**Bacteroides thetaiotaomicron BT_4698 (DUF488 family protein)**

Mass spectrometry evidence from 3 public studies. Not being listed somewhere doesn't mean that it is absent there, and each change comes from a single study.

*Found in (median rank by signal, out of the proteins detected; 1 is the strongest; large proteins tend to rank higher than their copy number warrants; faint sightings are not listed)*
* cultured cells (Bacteroides thetaiotaomicron with Agathobacter rectalis); rank 960 of 2000 (1 study)
* cultured cells; rank 1000 of 2000 (3 studies, 940 to 1400)

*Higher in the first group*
* BT1221 (G6PDH) deletion vs wild type [whole cells of Bacteroides thetaiotaomicron VPI-5482]: 4.3x (n=6)
* rokA (glucokinase) deletion vs wild type [whole cells of Bacteroides thetaiotaomicron VPI-5482]: 3.9x (n=5)
* rokA deletion in ppGpp0 background vs ppGpp0 alone [whole cells of Bacteroides thetaiotaomicron VPI-5482]: 2.1x (n=6)

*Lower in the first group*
* ppGpp0 in rokA deletion vs rokA deletion alone [whole cells of Bacteroides thetaiotaomicron VPI-5482]: 1.6x (n=5)